SETDB1 Histone-lysine N-methyltransferase SETDB1, Homo sapiens (entries 1 to 179 of 359)

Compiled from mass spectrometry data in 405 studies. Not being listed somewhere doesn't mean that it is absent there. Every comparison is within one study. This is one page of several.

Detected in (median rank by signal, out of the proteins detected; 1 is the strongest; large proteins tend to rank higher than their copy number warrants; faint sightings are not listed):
- SK-N-SH cells (Homo sapiens with West Nile virus); #790 of 3200 (1 study)
- embryoid bodies; #1200 of 7200 (1 study)
- patient-derived glioblastoma cells; #1100 of 4100 (1 study)
- SK-N-SH cells (Homo sapiens with Japanese encephalitis virus); #970 of 3200 (1 study)
- iPSC-derived neural cells; #1600 of 8300 (1 study)
- OCI-Ly1 cells; #1700 of 7900 (1 study)
- D283 Med cells; #1900 of 9600 (1 study)
- iPSC-derived neuronal cells; #1700 of 7600 (1 study)
- JJN-3 cells; #1800 of 8400 (1 study)
- SK-N-SH cells; #1100 of 3300 (1 study)
- HEK293 Flp-In cells; #1900 of 8400 (1 study)
- KBM-7 cells; #1800 of 7500 (1 study)
- GSC456 glioblastoma stem cells; #1700 of 7000 (1 study)
- NALM-6 cells; #1900 of 8100 (1 study)
- LM3 cells; #1600 of 5300 (1 study)
- AML cells; #1800 of 6200 (2 studies, 1500 to 2200)
- THP-1 macrophages (Homo sapiens with Vaccinia virus); #2000 of 7200 (1 study)
- Flp-In 293 cells; #2100 of 7700 (1 study)
- NCI-H929 cells; #2300 of 8500 (1 study)
- HFFF-TERT fibroblasts (Homo sapiens with Human betaherpesvirus 5); #2100 of 7000 (2 studies, 1700 to 2500)
- giant cell tumor of bone cells; #2200 of 7000 (1 study)
- iPSC-derived midbrain progenitor cells; #2100 of 6700 (1 study)
- NCI-H660 cells; #2500 of 9500 (1 study)
- urothelial cells (Homo sapiens with BK polyomavirus); #2300 of 7500 (1 study)
- osteosarcoma cells; #2300 of 7100 (1 study)
- urothelial cells; #2300 of 7500 (1 study)
- cultured breast cell line; #2300 of 6900 (1 study)
- MCF7 and T47D cells; #2400 of 7400 (1 study)
- glioblastoma cells; #2400 of 7200 (1 study)
- vertebra bone marrow; #2100 of 5400 (1 study)
- Hs 578T cells; #2100 of 5500 (1 study)
- pelvis bone marrow; #2100 of 5500 (1 study)
- RC-K8 cells; #2600 of 7800 (1 study)
- MEL202 R625G-DEG cells; #2600 of 7900 (1 study)
- trophectoderm-like cells; #2800 of 8600 (1 study)
- Ramos cells; #2500 of 6800 (1 study)
- 293T cells (Homo sapiens with Severe acute respiratory syndrome coronavirus 2); #2600 of 7600 (1 study)
- induced pluripotent stem cells; #2700 of 7700 (14 studies, middle half 2400 to 3900)
- MDA-MB-468 cells; #2800 of 8200 (2 studies, 2700 to 2800)
- 22Rv1 cells; #2600 of 7300 (1 study)
- 293T cells; #2700 of 7600 (1 study)
- NT2-D1 cells; #2100 of 4800 (1 study)
- stem cell-derived cerebral organoids; #2300 of 5600 (1 study)
- hESC-derived organoids; #2600 of 7200 (1 study)
- bone marrow mesenchymal stem cells; #2600 of 7100 (1 study)
- HCCLM3 cells; #2400 of 5800 (1 study)
- Flp-In T-REx 293 cells; #2900 of 8300 (1 study)
- renal proximal tubular epithelial cells; #2800 of 7500 (1 study)
- TEX cells; #2600 of 6800 (1 study)
- Huh7 cells; #3000 of 8700 (4 studies, 2000 to 3300)
- high-grade glioma; #2200 of 4600 (1 study)
- HepG2 cells; #2700 of 6700 (5 studies, 1200 to 6000)
- renal proximal tubular epithelial cells (Homo sapiens with BK polyomavirus); #2800 of 7500 (1 study)
- T-ALL cells; #2800 of 7500 (1 study)
- BT-20 cells; #2900 of 8100 (1 study)
- Huh7 cells (Homo sapiens with Severe acute respiratory syndrome coronavirus 2); #2900 of 7600 (1 study)
- differentiated neural progenitor cells; #2600 of 5900 (1 study)
- SUM159PT cells; #2500 of 5600 (3 studies, 1400 to 2600)
- THP-1 macrophages; #2700 of 6300 (2 studies, 1800 to 3600)
- NB1 cells; #3100 of 8300 (2 studies, 1900 to 4300)
- K562 cells; #2900 of 7000 (12 studies, middle half 2700 to 3400)
- MDA-MB-231-LM2 cells; #2600 of 5600 (1 study)
- CD34+ hematopoietic stem/progenitor cells; #3000 of 7000 (1 study)
- K029A cells; #2900 of 6600 (1 study)
- H9 embryonic stem cells; #2400 of 4600 (1 study)
- osteoblasts; #3000 of 7100 (1 study)
- SK-MEL-28 cells; #3700 of 11000 (1 study)
- BE(2)-C cells; #2600 of 5400 (2 studies, 1200 to 4100)
- PANC-1 cells; #3300 of 8500 (2 studies, 1600 to 5000)
- SH-SY5Y cells; #3100 of 7500 (12 studies, middle half 2300 to 4500)
- fibroblasts (Homo sapiens with Human betaherpesvirus 5); #3000 of 6900 (1 study)
- mammary epithelial and breast cancer cell lines; #2400 of 4300 (1 study)
- SEM cells; #3300 of 8100 (1 study)
- MM.1S cells; #3200 of 7600 (2 studies, 2500 to 3900)
- nasal epithelium ALI culture; #2400 of 4300 (1 study)
- A549 cells (Homo sapiens with Simian adenovirus Y25 with Severe acute respiratory syndrome coronavirus 2); #2900 of 6400 (1 study)
- HEK293T cells; #3000 of 6700 (24 studies, middle half 2100 to 4200)
- SCaBER cells; #2700 of 5400 (1 study)
- Mast97 cells; #3400 of 8700 (1 study)
- retinal pigment epithelium; #3100 of 7100 (1 study)
- bone marrow plasma cells; #2900 of 5900 (1 study)
- cancer cell lines; #3100 of 6900 (2 studies, 1900 to 4300)
- NCI-H1568 cells; #3200 of 7200 (1 study)
- iPSC-derived neurons; #3100 of 6900 (5 studies, 1800 to 4800)
- LS180 cells; #3900 of 11000 (1 study)
- HT-1080 cells; #3400 of 8200 (3 studies, 1200 to 5000)
- THP-1 cells; #3000 of 6100 (10 studies, middle half 1900 to 3500)
- SaOS-2 cells; #3200 of 7000 (1 study)
- MCF-7 cells; #3100 of 6600 (17 studies, middle half 2300 to 3700)
- 1321N1 cells; #4000 of 11000 (1 study)
- embryonic stem cells; #3300 of 7200 (5 studies, 1200 to 4800)
- iPS cells; #3200 of 7100 (2 studies, 2000 to 4500)
- THP-1 cells (Homo sapiens with Semliki Forest virus); #2700 of 4900 (1 study)
- pericytes (Homo sapiens with Human immunodeficiency virus 1 with Severe acute respiratory syndrome coronavirus 2); #3100 of 6500 (1 study)
- Merkel cell carcinoma xenograft tumor (Homo sapiens with Mus musculus); #4000 of 11000 (1 study)
- pericytes (Homo sapiens with Severe acute respiratory syndrome coronavirus 2); #3100 of 6500 (1 study)
- T-REx-293 cells; #3300 of 7100 (2 studies, 3200 to 3300)
- lentoid bodies; #3600 of 8700 (1 study)
- Ishikawa cells; #3200 of 6800 (1 study)
- Huh7 cells (Homo sapiens with MERS coronavirus); #3200 of 6900 (1 study)
- RKO cells; #3300 of 7000 (3 studies, 1600 to 4100)
- nasal epithelium ALI culture (Homo sapiens with Severe acute respiratory syndrome coronavirus 2); #2600 of 4300 (1 study)
- foreskin fibroblasts; #3400 of 7200 (1 study)
- iPSC-derived cardioids; #2700 of 4600 (1 study)
- LNCaP AI cells; #3300 of 6700 (1 study)
- neural progenitor cells; #3400 of 7300 (3 studies, 2600 to 4600)
- ARPE-19 cells; #3600 of 8300 (1 study)
- fibroblasts; #3400 of 7000 (2 studies, 3100 to 3600)
- A549-ACE2 cells (Homo sapiens with Severe acute respiratory syndrome coronavirus 2); #3200 of 6300 (1 study)
- iPSC-derived retinal pigment epithelium; #3500 of 7600 (1 study)
- prostate cancer organoids; #3400 of 7100 (1 study)
- pluripotent stem cells; #3000 of 5600 (1 study)
- MAST109 cells; #3800 of 8700 (1 study)
- TIG-3 cells; #3300 of 6700 (1 study)
- KYSE-270 cells; #3700 of 8300 (1 study)
- HFFF-TERT fibroblasts; #3400 of 6900 (2 studies, 3100 to 3700)
- HEK293T cells (Homo sapiens with Severe acute respiratory syndrome coronavirus 2); #3000 of 5200 (1 study)
- COR-L24 cells; #3800 of 8500 (1 study)
- MOLT-4 cells; #3100 of 5600 (2 studies, 2700 to 3500)
- A375 cells; #3700 of 8000 (5 studies, 2000 to 5100)
- KCNR cells; #3900 of 8700 (1 study)
- HCT116 cells; #3600 of 7400 (11 studies, middle half 2700 to 4200)
- testis; #3200 of 5700 (1 study)
- cervical squamous cell carcinoma cells; #3300 of 6300 (1 study)
- iPSC-derived cardiomyocyte differentiation culture; #2800 of 4400 (1 study)
- iPSC-derived cardiac cells; #3500 of 6800 (1 study)
- LNCaP cells; #3700 of 7600 (2 studies, 3200 to 4200)
- mesenchymal stem cells; #3500 of 6900 (2 studies, 2400 to 4600)
- TT cells; #3800 of 8100 (1 study)
- N/TERT-1 keratinocytes; #3500 of 6900 (1 study)
- HFFF-TERT fibroblasts (Homo sapiens with Vaccinia virus); #3500 of 6900 (2 studies, 3100 to 4000)
- A-498 cells; #3700 of 7400 (1 study)
- fibroblasts (Homo sapiens with Murine respirovirus); #3600 of 7300 (1 study)
- HEK293 cells; #3600 of 7200 (23 studies, middle half 2400 to 4300)
- A549-ACE2 cells; #3400 of 6300 (1 study)
- mammary xenograft tumor (Homo sapiens with Mus musculus); #3800 of 8100 (1 study)
- dermal microvascular endothelial cells; #3400 of 6500 (1 study)
- SW480 cells; #3800 of 7900 (3 studies, 2800 to 4600)
- MD55A3 cells; #3700 of 7700 (1 study)
- SK-N-BE(2) cells (Homo sapiens with Human alphaherpesvirus 3); #3200 of 5600 (1 study)
- neurons; #3300 of 5800 (1 study)
- double-positive cells; #3300 of 5800 (1 study)
- LP-1 cells; #3900 of 8100 (1 study)
- T47D cells; #3200 of 5600 (3 studies, 2400 to 3300)
- SK-BR-3 cells; #3300 of 5700 (2 studies, 2800 to 3800)
- BT-474 cells; #3300 of 5800 (4 studies, 2600 to 4900)
- 2-cell embryo; #3400 of 6100 (1 study)
- HL-60 cells; #3300 of 5600 (2 studies, 3200 to 3400)
- HMC3 cells; #3900 of 8100 (2 studies, 3000 to 4900)
- OVCAR-3 cells; #4100 of 8700 (2 studies, 3400 to 4800)
- induced hepatocytes; #3400 of 5900 (1 study)
- diffuse intrinsic pontine glioma cells; #2800 of 4100 (1 study)
- 1BR3-hTERT cells; #3800 of 7400 (1 study)
- VCaP cells; #3700 of 7100 (1 study)
- OCI-AML3 cells; #2900 of 4300 (3 studies, 260 to 3200)
- OPM-2 cells; #4000 of 8100 (1 study)
- peripheral blood mononuclear cells; #3500 of 5900 (1 study)
- iPSC-derived cardiomyocytes; #4200 of 8600 (2 studies, 4100 to 4300)
- lymphoma cell lines; #4400 of 9100 (1 study)
- Ewing sarcoma cells; #3900 of 7300 (1 study)
- A549 cells; #3900 of 7200 (12 studies, middle half 3400 to 4700)
- iPSC-derived microglia; #3700 of 6700 (2 studies, 3200 to 4300)
- DAOY cells; #3800 of 7000 (1 study)
- induced neurons; #4000 of 7600 (3 studies, 1900 to 4800)
- MDA-MB-231 cells; #3900 of 7000 (9 studies, middle half 2900 to 4300)
- pericytes; #3700 of 6500 (1 study)
- iPSC-derived astrocytes (Homo sapiens with JC polyomavirus); #4000 of 7600 (1 study)
- SNU-C5 cells (Homo sapiens with Escherichia coli); #4400 of 9100 (1 study)
- SW620 cells; #3900 of 7200 (2 studies, 3900 to 4000)
- kidney tubular epithelial cells; #4500 of 9200 (1 study)
- HAP1 cells; #3900 of 7100 (9 studies, middle half 2700 to 4500)
- SNU-C5 cells; #4200 of 8000 (1 study)
- microglia; #4000 of 7200 (1 study)
- Kasumi-1 cells; #3300 of 5000 (2 studies, 2600 to 4000)
- Hep3B2.1-7 cells; #3800 of 6600 (1 study)
- HaCaT cells; #4300 of 8400 (3 studies, 3700 to 4700)
- tumor; #3700 of 6200 (1 study)
- Jurkat cells; #4100 of 7700 (5 studies, 2100 to 5600)
- HFFF-TERT fibroblasts (Homo sapiens with human cytomegalovirus); #4000 of 7300 (1 study)